== Schizosaccharomyces pombe adh1 – Alcohol dehydrogenase ==

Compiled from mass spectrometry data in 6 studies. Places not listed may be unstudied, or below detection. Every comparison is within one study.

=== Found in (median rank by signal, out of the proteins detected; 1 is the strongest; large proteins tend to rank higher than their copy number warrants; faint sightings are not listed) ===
  cultured cells — #16 of 1800 (4 studies, 6 to 68)

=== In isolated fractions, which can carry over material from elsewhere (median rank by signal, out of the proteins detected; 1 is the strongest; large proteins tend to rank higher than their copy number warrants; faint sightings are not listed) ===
  cultured cells, culture medium — #23 of 2800 (1 study)

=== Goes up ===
  phosphate-free medium for 8 h vs before starvation — Schizosaccharomyces pombe whole-cell lysates — 1.6x
  phosphate-free medium for 12 h vs before starvation — Schizosaccharomyces pombe whole-cell lysates — 1.7x
  phosphate-free medium for 24 h vs before starvation — Schizosaccharomyces pombe whole-cell lysates — 1.8x